## FHA domain-containing protein (edc-4), Caenorhabditis elegans

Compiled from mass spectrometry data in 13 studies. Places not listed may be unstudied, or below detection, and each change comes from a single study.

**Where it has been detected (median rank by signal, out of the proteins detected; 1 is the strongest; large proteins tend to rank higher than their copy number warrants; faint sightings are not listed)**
* young adult: #1200 of 4900 (1 study)
* embryo: #940 of 1900 (1 study)
* whole animal: #1400 of 4300 (3 studies, 1400 to 1500)
* whole organism: #2100 of 5100 (3 studies, 1200 to 2100)

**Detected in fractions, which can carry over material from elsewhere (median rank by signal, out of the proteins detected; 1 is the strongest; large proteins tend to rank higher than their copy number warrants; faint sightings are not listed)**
* whole-animal lysate, insoluble fraction: #650 of 2700 (1 study)
* whole-animal lysate, soluble fraction: #1100 of 4000 (1 study)

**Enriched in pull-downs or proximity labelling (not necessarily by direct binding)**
* anti-Lys48-linked polyubiquitin IP vs anti-FLAG control IP, in immunoprecipitates from wild-type Caenorhabditis elegans at day 5 of adulthood: 34-fold (n=3)
* MEG-1::GFP pull-down vs untagged N2 control, in anti-GFP pull-downs from embryos of Caenorhabditis elegans: 34-fold (n=2)
* TurboID::NPP-14 pull-down vs TurboID::PIE-1 3'UTR control, in TurboID proximity-labelling pull-downs from adult Caenorhabditis elegans: 2.7-fold (n=3)

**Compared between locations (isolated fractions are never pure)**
* gonad vs intestine, tissue pooled from five worms, in Caenorhabditis elegans: 18-fold lower (n=4)